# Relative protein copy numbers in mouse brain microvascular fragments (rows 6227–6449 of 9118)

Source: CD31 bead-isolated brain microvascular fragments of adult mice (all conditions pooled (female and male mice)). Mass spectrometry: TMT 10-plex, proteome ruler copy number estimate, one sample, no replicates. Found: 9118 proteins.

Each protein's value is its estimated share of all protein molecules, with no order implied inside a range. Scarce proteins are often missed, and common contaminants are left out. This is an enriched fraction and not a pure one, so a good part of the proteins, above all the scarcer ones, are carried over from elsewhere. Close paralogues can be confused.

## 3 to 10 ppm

| Gene | Protein id | Protein name | Usual location |
| --- | --- | --- | --- |
| Abitram | Q80ZQ9 | Protein Abitram | nucleus and cell projection |
| Ablim2 | Q8BL65 | Actin-binding LIM protein 2 | cytoplasm |
| Acat2 | Q8CAY6 | Acetyl-CoA acetyltransferase, cytosolic | cytoplasm and cytosol |
| Aim2 | Q91VJ1 | Interferon-inducible protein AIM2 | cytoplasm and inflammasome |
| Aldh16a1 | ENSMUSP00000103445.4 | aldehyde dehydrogenase 16 family, member A1 |  |
| Amotl1 | Q9D4H4 | Angiomotin-like protein 1 | cell junction and tight junction |
| Ankrd29 | ENSMUSP00000156996.2 | ankyrin repeat domain 29 |  |
| Ap4s1 | Q9WVL1 | AP-4 complex subunit sigma-1 | Golgi |
| Ap5z1 | ENSMUSP00000143179.2 | adaptor-related protein complex 5, zeta 1 subunit |  |
| Arfgap1 | ENSMUSP00000139222.2 | ADP-ribosylation factor GTPase activating protein 1 |  |
| Arhgap12 | ENSMUSP00000138496.2 | Rho GTPase activating protein 12 |  |
| Arhgap44 | Q5SSM3 | Rho GTPase-activating protein 44 | cell projection and dendritic spine |
| Arhgef17 | Q80U35 | Rho guanine nucleotide exchange factor 17 |  |
| Atcay | Q8BHE3 | Caytaxin | cell projection and axon |
| Atg101 | Q9D8Z6 | Autophagy-related protein 101 | cytoplasm and preautophagosomal structure |
| Azi2 | ENSMUSP00000114634.2 | 5-azacytidine induced gene 2 |  |
| Bach1 | P97302 | Transcription regulator protein BACH1 | nucleus |
| Bloc1s4 | Q8VED2 | Biogenesis of lysosome-related organelles complex 1 subunit 4 | cytoplasm |
| Brd7 | O88665 | Bromodomain-containing protein 7 | nucleus and chromosome |
| Brd8 | Q8R3B7 | Bromodomain-containing protein 8 | nucleus |
| Brd9 | Q3UQU0 | Bromodomain-containing protein 9 | nucleus |
| Brf1 | ENSMUSP00000011302.8 | BRF1, RNA polymerase III transcription initiation factor 90 kDa subunit |  |
| C1qtnf7 | Q8BVD7 | Complement C1q tumor necrosis factor-related protein 7 | secreted |
| C4b | P01029 | Complement C4-B | secreted and cell surface |
| Camk2g | Q923T9 | Calcium/calmodulin-dependent protein kinase type II subunit gamma | sarcoplasmic reticulum membrane |
| Cdc27 | A2A6Q5 | Cell division cycle protein 27 homolog | nucleus and cytoplasm |
| Cdin1 | Q3U4G0 | CDAN1-interacting nuclease 1 | nucleus and cytoplasm |
| Cep350 | E9Q309 | Centrosome-associated protein 350 | cytoplasm and cytoskeleton |
| Chd1l | Q9CXF7 | Chromodomain-helicase-DNA-binding protein 1-like | nucleus and chromosome |
| Chd3 | ENSMUSP00000104301.2 | chromodomain helicase DNA binding protein 3 |  |
| Cntnap1 | O54991 | Contactin-associated protein 1 | membrane and cell junction |
| Crebbp | ENSMUSP00000146330.2 | CREB binding protein |  |
| Crybg3 | ENSMUSP00000156047.2 | beta-gamma crystallin domain containing 3 |  |
| Ctu2 | Q3U308 | Cytoplasmic tRNA 2-thiolation protein 2 | cytoplasm |
| Cwf19l2 | Q8BG79 | CWF19-like protein 2 |  |
| Cyld | Q80TQ2 | Ubiquitin carboxyl-terminal hydrolase CYLD | cytoplasm and perinuclear region |
| Daxx | ENSMUSP00000078390.8 | Fas death domain-associated protein |  |
| Ddx19b | ENSMUSP00000038551.9 | DEAD box helicase 19b |  |
| Dhrs13 | ENSMUSP00000112553.2 | dehydrogenase/reductase (SDR family) member 13 |  |
| Dip2b | ENSMUSP00000023768.8 | disco interacting protein 2 homolog B |  |
| Dmtn | ENSMUSP00000022695.10 | dematin actin binding protein |  |
| Dnaaf5 | B9EJR8 | Dynein axonemal assembly factor 5 | cytoplasm and cytoplasmic granule |
| Dnajc17 | Q91WT4 | DnaJ homolog subfamily C member 17 | cytoplasm and nucleus |
| Dnajc25 | A2ALW5 | DnaJ homolog subfamily C member 25 | membrane |
| Dock10 | ENSMUSP00000140719.2 | dedicator of cytokinesis 10 |  |
| Dph2 | Q9CR25 | 2-(3-amino-3-carboxypropyl)histidine synthase subunit 2 |  |
| E4f1 | ENSMUSP00000154556.2 | E4F transcription factor 1 |  |
| Edil3 | ENSMUSP00000044652.7 | EGF-like repeats and discoidin I-like domains 3 |  |
| Epha5 | ENSMUSP00000109028.2 | Eph receptor A5 |  |
| Ermn | Q5EBJ4 | Ermin | cytoplasm and cytoskeleton |
| Ero1b | Q8R2E9 | ERO1-like protein beta | endoplasmic reticulum |
| Fam120b | Q6RI63 | Constitutive coactivator of peroxisome proliferator-activated receptor gamma | nucleus |
| Fdft1 | P53798 | Squalene synthase | endoplasmic reticulum |
| Fggy | A2AJL3 | FGGY carbohydrate kinase domain-containing protein |  |
| Fitm2 | P59266 | Acyl-coenzyme A diphosphatase FITM2 | endoplasmic reticulum |
| Foxred1 | Q3TQB2 | FAD-dependent oxidoreductase domain-containing protein 1 | mitochondrion |
| Frmd4a | Q8BIE6 | FERM domain-containing protein 4A | cytoplasm and cytoskeleton |
| Frmd6 | Q8C0V9 | FERM domain-containing protein 6 | cytoplasm and cell membrane |
| Fubp1 | ENSMUSP00000101727.2 | far upstream element (FUSE) binding protein 1 |  |
| Fut11 | Q8BHC9 | GDP-fucose protein O-fucosyltransferase 4 | endoplasmic reticulum |
| Gale | Q8R059 | UDP-glucose 4-epimerase |  |
| Gcc1 | Q9D4H2 | GRIP and coiled-coil domain-containing protein 1 | cytoplasm and Golgi |
| Gcc2 | Q8CHG3 | GRIP and coiled-coil domain-containing protein 2 | cytoplasm and Golgi |
| Gdpgp1 | Q3TLS3 | GDP-D-glucose phosphorylase 1 | cytoplasm |
| Gid8 | Q9D7M1 | Glucose-induced degradation protein 8 homolog | cytoplasm and nucleus |
| Glrx | ENSMUSP00000152829.2 | glutaredoxin |  |
| Glrx2 | Q923X4 | Glutaredoxin-2, mitochondrial | mitochondrion and nucleus |
| Gmip | Q6PGG2 | GEM-interacting protein |  |
| Gnl2 | Q99LH1 | Nucleolar GTP-binding protein 2 | nucleus and nucleolus |
| Gorasp1 | Q91X51 | Golgi reassembly-stacking protein 1 | Golgi |
| Gpn1 | Q8VCE2 | GPN-loop GTPase 1 | cytoplasm and nucleus |
| Gramd4 | Q8CB44 | GRAM domain-containing protein 4 | mitochondrion and endoplasmic reticulum |
| H2-Aa | P14434 | H-2 class II histocompatibility antigen, A-B alpha chain | membrane |
| Hat1 | Q8BY71 | Histone acetyltransferase type B catalytic subunit | nucleus and mitochondrion |
| Hhatl | Q9D1G3 | Protein-cysteine N-palmitoyltransferase HHAT-like protein | endoplasmic reticulum |
| Hk2 | O08528 | Hexokinase-2 | mitochondrion and cytoplasm |
| Hycc2 | Q8C729 | Hyccin 2 | cytoplasm and cytosol |
| Ighg3 | ENSMUSP00000100219.2 | Immunoglobulin heavy constant gamma 3 |  |
| Ighmbp2 | ENSMUSP00000025751.4 | immunoglobulin mu DNA binding protein 2 |  |
| Ints6 | Q6PCM2 | Integrator complex subunit 6 | nucleus and chromosome |
| Ipo8 | Q7TMY7 | Importin-8 | cytoplasm and nucleus |
| Irag2 | ENSMUSP00000120248.2 | inositol 1,4,5-triphosphate receptor associated 2 |  |
| Irak2 | Q8CFA1 | Interleukin-1 receptor-associated kinase-like 2 |  |
| Kalrn | A2CG49 | Kalirin | cytoplasm and cytoskeleton |
| Kics2 | ENSMUSP00000117249.2 | KICSTOR subunit 2 |  |
| Kif1a | ENSMUSP00000130717.2 | kinesin family member 1A |  |
| Kit | P05532 | Mast/stem cell growth factor receptor Kit | cell membrane and cytoplasm |
| Larp4 | ENSMUSP00000155601.2 | La ribonucleoprotein 4 |  |
| Lef1 | ENSMUSP00000067808.7 | lymphoid enhancer binding factor 1 |  |
| Lipt2 | Q9D009 | Octanoyl-[acyl-carrier-protein]:protein N-octanoyltransferase LIPT2, mitochondrial | mitochondrion |
| Lrp6 | ENSMUSP00000032322.9 | low density lipoprotein receptor-related protein 6 |  |
| Lrrc41 | Q8K1C9 | Leucine-rich repeat-containing protein 41 |  |
| Lsg1 | Q3UM18 | Large subunit GTPase 1 homolog | cytoplasm and endoplasmic reticulum |
| Ly6a | P05533 | Lymphocyte antigen 6A-2/6E-1 | cell membrane |
| Magi2 | Q9WVQ1 | Membrane-associated guanylate kinase, WW and PDZ domain-containing protein 2 | cytoplasm and late endosome |
| Map4k3 | ENSMUSP00000157308.2 | mitogen-activated protein kinase kinase kinase kinase 3 |  |
| Map4k4 | ENSMUSP00000141862.2 | mitogen-activated protein kinase kinase kinase kinase 4 |  |
| Mb21d2 | ENSMUSP00000097600.2 | Mab-21 domain containing 2 |  |
| Med1 | Q925J9 | Mediator of RNA polymerase II transcription subunit 1 | nucleus |
| Med13 | Q5SWW4 | Mediator of RNA polymerase II transcription subunit 13 | nucleus |
| Med23 | Q80YQ2 | Mediator of RNA polymerase II transcription subunit 23 | nucleus |
| Mettl27 | ENSMUSP00000119451.2 | methyltransferase like 27 |  |
| Mid1 | ENSMUSP00000077974.6 | midline 1 |  |
| Mief1 | Q8BGV8 | Mitochondrial dynamics protein MID51 | mitochondrion |
| Mrpl14 | Q9D1I6 | Large ribosomal subunit protein uL14m | mitochondrion |
| Mrps6 | P58064 | Small ribosomal subunit protein bS6m | mitochondrion |
| Msl3 | Q9WVG9 | MSL complex subunit 3 | nucleus |
| Mtcl3 | Q6NZL0 | Microtubule cross-linking factor 3 | membrane |
| Myd88 | P22366 | Myeloid differentiation primary response protein MyD88 | cytoplasm and nucleus |
| Myrip | Q8K3I4 | Rab effector MyRIP | cytoplasm and perinuclear region |
| Naa25 | Q8BWZ3 | N-alpha-acetyltransferase 25, NatB auxiliary subunit | cytoplasm |
| Narf | Q9CYQ7 | Nuclear prelamin A recognition factor | nucleus |
| Nars1 | Q8BP47 | Asparagine--tRNA ligase, cytoplasmic | cytoplasm |
| Ncam2 | O35136 | Neural cell adhesion molecule 2 | cell membrane |
| Ndfip1 | ENSMUSP00000158119.2 | Nedd4 family interacting protein 1 |  |
| Nefm | ENSMUSP00000022638.6 | neurofilament, medium polypeptide |  |
| Neu1 | O35657 | Sialidase-1 | lysosome and cell membrane |
| Nin | Q61043 | Ninein | cytoplasm and cytoskeleton |
| Npy1r | Q04573 | Neuropeptide Y receptor type 1 | cell membrane |
| Nrbp2 | Q91V36 | Nuclear receptor-binding protein 2 | cytoplasm |
| Nsd1 | ENSMUSP00000097089.3 | nuclear receptor-binding SET-domain protein 1 |  |
| Nsun4 | Q9CZ57 | 5-cytosine rRNA methyltransferase NSUN4 | mitochondrion |
| P2rx1 | ENSMUSP00000090614.5 | purinergic receptor P2X, ligand-gated ion channel, 1 |  |
| Parp10 | Q8CIE4 | Protein mono-ADP-ribosyltransferase PARP10 | cytoplasm and nucleus |
| Pcdh19 | ENSMUSP00000128313.2 | protocadherin 19 |  |
| Pcgf1 | ENSMUSP00000135664.2 | polycomb group ring finger 1 |  |
| Pex16 | Q91XC9 | Peroxisomal membrane protein PEX16 | peroxisome |
| Pfkfb2 | ENSMUSP00000129747.2 | 6-phosphofructo-2-kinase/fructose-2,6-biphosphatase 2 |  |
| Pfkfb3 | ENSMUSP00000138893.3 | 6-phosphofructo-2-kinase/fructose-2,6-biphosphatase 3 |  |
| Phactr2 | ENSMUSP00000078637.7 | phosphatase and actin regulator 2 |  |
| Phip | ENSMUSP00000034787.6 | pleckstrin homology domain interacting protein |  |
| Phrf1 | A6H619 | PHD and RING finger domain-containing protein 1 |  |
| Pinx1 | Q9CZX5 | PIN2/TERF1-interacting telomerase inhibitor 1 | nucleus and nucleolus |
| Pla2g6 | P97819 | 85/88 kDa calcium-independent phospholipase A2 | cytoplasm and cell membrane |
| Poc1b | ENSMUSP00000125423.2 | POC1 centriolar protein B |  |
| Polr3a | ENSMUSP00000026322.8 | polymerase (RNA) III (DNA directed) polypeptide A |  |
| Ppm1k | Q8BXN7 | Protein phosphatase Mn(2+)-dependent 1K | mitochondrion |
| Prkab2 | Q6PAM0 | 5'-AMP-activated protein kinase subunit beta-2 |  |
| Prr14 | Q7TPN9 | Proline-rich protein 14 | chromosome and nucleus |
| Rab36 | Q8CAM5 | Ras-related protein Rab-36 | Golgi |
| Ramp2 | ENSMUSP00000102903.4 | receptor (calcitonin) activity modifying protein 2 |  |
| Ranbp10 | Q6VN19 | Ran-binding protein 10 | cytoplasm and nucleus |
| Rasa4 | Q6PFQ7 | Ras GTPase-activating protein 4 | cytoplasm and cytosol |
| Rb1cc1 | ENSMUSP00000125348.2 | RB1-inducible coiled-coil 1 |  |
| Rcbtb2 | ENSMUSP00000127397.2 | regulator of chromosome condensation (RCC1) and BTB (POZ) domain containing protein 2 |  |
| Rcc1l | Q9CYF5 | RCC1-like G exchanging factor-like protein | mitochondrion |
| Recql | Q9Z129 | ATP-dependent DNA helicase Q1 | nucleus |
| Retreg2 | ENSMUSP00000139890.2 | reticulophagy regulator family member 2 |  |
| Rictor | Q6QI06 | Rapamycin-insensitive companion of mTOR | cell membrane and endoplasmic reticulum |
| Rin1 | ENSMUSP00000025818.8 | Ras and Rab interactor 1 |  |
| Rlig1 | Q8BHN7 | RNA ligase 1 |  |
| Rnf123 | Q5XPI3 | E3 ubiquitin-protein ligase RNF123 | cytoplasm |
| Rnpc3 | Q3UZ01 | RNA-binding region-containing protein 3 | nucleus |
| Robo1 | ENSMUSP00000023600.8 | roundabout guidance receptor 1 |  |
| Rpf1 | Q7TND5 | Ribosome production factor 1 | nucleus and nucleolus |
| Sall1 | ENSMUSP00000034090.7 | spalt like transcription factor 1 |  |
| Sap30l | Q5SQF8 | Histone deacetylase complex subunit SAP30L | nucleus and nucleolus |
| Sbno1 | ENSMUSP00000130860.3 | strawberry notch 1 |  |
| Scaf11 | ENSMUSP00000154321.2 | SR-related CTD-associated factor 11 |  |
| Sema4c | Q64151 | Semaphorin-4C | postsynaptic density membrane and cytoplasmic vesicle |
| Senp7 | Q8BUH8 | Sentrin-specific protease 7 | cytoplasm |
| Sephs2 | P97364 | Selenide, water dikinase 2 |  |
| Serac1 | Q3U213 | Protein SERAC1 | mitochondrion and endoplasmic reticulum |
| Serinc5 | Q8BHJ6 | Serine incorporator 5 | cell membrane |
| Sgf29 | Q9DA08 | SAGA-associated factor 29 | nucleus |
| Sik2 | ENSMUSP00000134936.2 | salt inducible kinase 2 |  |
| Slc13a4 | ENSMUSP00000031868.5 | solute carrier family 13 (sodium/sulfate symporters), member 4 |  |
| Slc25a14 | ENSMUSP00000120332.3 | solute carrier family 25 (mitochondrial carrier, brain), member 14 |  |
| Slc35g2 | D3YVE8 | Solute carrier family 35 member G2 | cell membrane and cytoplasmic vesicle |
| Slc38a2 | Q8CFE6 | Sodium-coupled neutral amino acid symporter 2 | cell membrane |
| Slc39a12 | Q5FWH7 | Zinc transporter ZIP12 | membrane |
| Slc41a3 | ENSMUSP00000037473.10 | solute carrier family 41, member 3 |  |
| Slc44a2 | ENSMUSP00000150612.2 | solute carrier family 44, member 2 |  |
| Smarcb1 | Q9Z0H3 | SWI/SNF-related matrix-associated actin-dependent regulator of chromatin subfamily B member 1 | nucleus |
| Smyd2 | Q8R5A0 | N-lysine methyltransferase SMYD2 | cytoplasm and cytosol |
| Sntg2 | ENSMUSP00000123332.2 | syntrophin, gamma 2 |  |
| Sorcs2 | Q9EPR5 | VPS10 domain-containing receptor SorCS2 | cell membrane and cell projection |
| Sos1 | Q62245 | Son of sevenless homolog 1 |  |
| Spire1 | ENSMUSP00000110702.4 | spire type actin nucleation factor 1 |  |
| Stk17b | Q8BG48 | Serine/threonine-protein kinase 17B | nucleus and cell membrane |
| Tacc2 | ENSMUSP00000146840.2 | transforming, acidic coiled-coil containing protein 2 |  |
| Taf1 | ENSMUSP00000138159.2 | TATA-box binding protein associated factor 1 |  |
| Taf6l | Q8R2K4 | TAF6-like RNA polymerase II p300/CBP-associated factor-associated factor 65 kDa subunit 6L | nucleus |
| Tbc1d2 | B1AVH7 | TBC1 domain family member 2A | cytoplasm and cytoplasmic vesicle |
| Tcaf2 | Q921K8 | TRPM8 channel-associated factor 2 | cell membrane |
| Tceal5 | Q8CCT4 | Transcription elongation factor A protein-like 5 | nucleus |
| Tcf7 | ENSMUSP00000104699.3 | transcription factor 7, T cell specific |  |
| Terf1 | P70371 | Telomeric repeat-binding factor 1 | nucleus and chromosome |
| Tfe3 | Q64092 | Transcription factor E3 | cytoplasm and cytosol |
| Tgfbi | ENSMUSP00000153546.2 | transforming growth factor, beta induced |  |
| Thap1 | ENSMUSP00000121153.2 | THAP domain containing, apoptosis associated protein 1 |  |
| Timm17a | Q9Z0V8 | Mitochondrial import inner membrane translocase subunit Tim17-A | mitochondrion |
| Tmco3 | Q8BH01 | Transmembrane and coiled-coil domain-containing protein 3 | membrane |
| Tmem161a | ENSMUSP00000123084.2 | transmembrane protein 161A |  |
| Tmem177 | Q8BPE4 | Transmembrane protein 177 | mitochondrion |
| Traf3 | ENSMUSP00000058361.7 | TNF receptor-associated factor 3 |  |
| Traf5 | P70191 | TNF receptor-associated factor 5 | cytoplasm and cytosol |
| Trim35 | ENSMUSP00000022623.7 | tripartite motif-containing 35 |  |
| Tstd3 | Q9D0B5 | Thiosulfate sulfurtransferase/rhodanese-like domain-containing protein 3 |  |
| Tti2 | Q8BGV4 | TELO2-interacting protein 2 |  |
| Tubb1 | A2AQ07 | Tubulin beta-1 chain | cytoplasm and cytoskeleton |
| Tut1 | Q8R3F9 | Speckle targeted PIP5K1A-regulated poly(A) polymerase | nucleus and nucleolus |
| Tvp23b | Q9D8T4 | Golgi apparatus membrane protein TVP23 homolog B | membrane |
| Ubiad1 | Q9DC60 | UbiA prenyltransferase domain-containing protein 1 | endoplasmic reticulum and Golgi |
| Uck2 | ENSMUSP00000141216.2 | uridine-cytidine kinase 2 |  |
| Ugt1a6 | Q64435 | UDP-glucuronosyltransferase 1A6 | microsome and endoplasmic reticulum |
| Uimc1 | ENSMUSP00000026997.6 | ubiquitin interaction motif containing 1 |  |
| Usb1 | ENSMUSP00000122529.2 | U6 snRNA biogenesis 1 |  |
| Usp19 | ENSMUSP00000141738.2 | ubiquitin specific peptidase 19 |  |
| Uxt | Q9WTZ0 | Protein UXT | cytoplasm and nucleus |
| Wdr46 | Q9Z0H1 | WD repeat-containing protein 46 | nucleus and nucleolus |
| Wdr55 | Q9CX97 | WD repeat-containing protein 55 | nucleus and nucleolus |
| Wdr6 | Q99ME2 | tRNA (34-2'-O)-methyltransferase regulator WDR6 | cytoplasm |
| Wdr7 | Q920I9 | WD repeat-containing protein 7 |  |
| Zc3h14 | Q8BJ05 | Zinc finger CCCH domain-containing protein 14 | nucleus |
| Zdhhc6 | Q9CPV7 | Palmitoyltransferase ZDHHC6 | endoplasmic reticulum |
| Zfp185 | ENSMUSP00000126066.2 | zinc finger protein 185 |  |
| Zfp384 | ENSMUSP00000086354.3 | zinc finger protein 384 |  |
| Zfyve9 | ENSMUSP00000102269.2 | zinc finger, FYVE domain containing 9 |  |
| Zhx1 | P70121 | Zinc fingers and homeoboxes protein 1 | nucleus |
| Znf146 | Q8BQN6 | Zinc finger protein OZF | nucleus |
| Znf609 | Q8BZ47 | Zinc finger protein 609 | nucleus |
| Zup1 | Q3T9Z9 | Zinc finger-containing ubiquitin peptidase 1 | cytoplasm and nucleus |